N-Methyltyramine

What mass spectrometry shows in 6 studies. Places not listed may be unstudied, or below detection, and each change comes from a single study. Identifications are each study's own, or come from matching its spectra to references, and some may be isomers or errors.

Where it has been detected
- leaf (Citrus) [1 study]
- fruit peel (Citrus limon) [1 study]
- fruit flesh (Citrus reticulata) [1 study]
- fruit juice (Citrus sinensis) [1 study]
- fruit peel (Citrus x paradisi) [1 study]
- plant tissue (Ginkgo biloba) [1 study]
- feces (Homo sapiens) [1 study]
- small intestine lumen (microbial community with Homo sapiens) [1 study]
- stool (microbial community with Homo sapiens) [1 study]